# Ectonucleotide pyrophosphatase/phosphodiesterase family member 3 (Enpp3), Rattus norvegicus

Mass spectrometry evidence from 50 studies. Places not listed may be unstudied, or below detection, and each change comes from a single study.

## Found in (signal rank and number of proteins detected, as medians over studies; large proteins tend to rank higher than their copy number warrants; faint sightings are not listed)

biotube graft  rank 38 of 1600 (1 study)
intestinal fluid  rank 50 of 480 (1 study)
cardiomyocyte-neuron co-culture  rank 210 of 2500 (1 study)
urine  rank 360 of 1900 (1 study)
bronchoalveolar lavage fluid  rank 410 of 1100 (1 study)
skin  rank 390 of 780 (1 study)
INS-1E cells  rank 1400 of 10000 (1 study)
submandibular gland  rank 1100 of 4700 (1 study)
ependymal cells  rank 620 of 1100 (1 study)
kidney  rank 1400 of 5100 (5 studies, 1100 to 2800)
liver  rank 1300 of 3400 (11 studies, middle half 1000 to 1600)
cardiomyocytes  rank 1600 of 4000 (3 studies, 980 to 3300)
cochlea  rank 1100 of 2000 (1 study)
atrial cardiomyocytes  rank 1900 of 4400 (1 study)
INS-1 cells  rank 2100 of 5000 (1 study)
bone marrow mesenchymal stromal cells  rank 2600 of 7300 (1 study)
primary hepatocytes  rank 1400 of 2200 (1 study)
heart primordium  rank 2700 of 7200 (1 study)
right atrium  rank 2500 of 5700 (1 study)
prostate  rank 2100 of 3900 (1 study)
right ventricle  rank 2500 of 5300 (1 study)
left ventricle  rank 2500 of 5400 (1 study)
left atrium  rank 2600 of 5600 (1 study)
skeletal muscle  rank 2100 of 3400 (1 study)
INS-1 832/13 cells  rank 2000 of 3200 (1 study)
heart  rank 2600 of 4400 (5 studies, 1700 to 3300)
glomerulus  rank 3100 of 6200 (1 study)
kidney tubules  rank 3200 of 5900 (1 study)
neurointermediate lobe of pituitary  rank 4000 of 7400 (2 studies, 3900 to 4100)
spinal cord  rank 4100 of 6900 (2 studies, 4000 to 4200)

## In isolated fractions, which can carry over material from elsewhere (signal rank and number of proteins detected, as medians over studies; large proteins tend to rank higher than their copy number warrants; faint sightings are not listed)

INS-1E cells, nucleus  rank 800 of 9300 (1 study)
INS-1E cells, membranes  rank 1200 of 9300 (1 study)
right ventricle, mitochondria  rank 720 of 2500 (1 study)
liver, microsomes  rank 1200 of 5400 (1 study)

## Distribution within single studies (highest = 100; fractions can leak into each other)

kidney 100, liver 79, heart 31, skeletal muscle 15, down to testis 8
kidney 100, skeletal muscle 53, lung 18, testis 10
microvascular fragment spheroids 100, tumor cell spheroids 35, angiotumoroids 17
fractions of INS-1E cells: nucleus 100, membranes 41, whole 32, cytoplasm 6

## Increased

24 h after oleic acid vs before treatment, in lung tissue of rats: 2.6-fold (n=3)
Tbx18 transduction vs GFP transduction, in neonatal rat ventricular myocytes in culture: 1.6-fold (n=5)
spinal cord injury vs sham-operated control, in T10 spinal cord tissue of adult female rats: 5.5-fold (n=3)

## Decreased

angiotumoroid (tumor cells plus microvascular fragments) vs microvascular fragment spheroid, in angiotumoroids of primary rat breast tumor cells co-cultured with adipose-derived microvascular fragments in low-attachment culture vs spheroids of rat adipose-derived microvascular fragments grown in low-attachment culture: 5.1-fold (n=4)
spontaneously hypertensive vs normotensive Wistar Kyoto rats at 30 weeks, in cerebral arteries of spontaneously hypertensive rats vs cerebral arteries of Wistar Kyoto rats: 2.4-fold (n=4)

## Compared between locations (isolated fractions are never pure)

cardiac fibroblasts vs cardiomyocytes, in Rattus norvegicus: 2.1-fold lower (n=3)
defect callus with scaffold vs contralateral bone, diabetic rats, 21 days, in femoral bone tissue of rats: 1.5-fold higher (n=4)
cytoplasm vs total lysate, in Rattus norvegicus INS-1E cells: 6.6-fold lower (n=3)
nucleus vs total lysate, in Rattus norvegicus INS-1E cells: 2.9-fold higher (n=3)
kidney vs lung, in Rattus norvegicus: 12-fold higher (n=8, technical repeats)
liver vs brain, in Rattus norvegicus: quantified only in liver (n=8, technical repeats)
lung vs kidney, in Rattus norvegicus: 5.9-fold lower (n=4)
leg muscle vs kidney, in Rattus norvegicus: 1.6-fold lower (n=4)
testis vs liver, both fresh frozen, in Rattus norvegicus: 4.1-fold lower (n=4)
testis vs kidney, in Rattus norvegicus: 8.8-fold lower (n=4)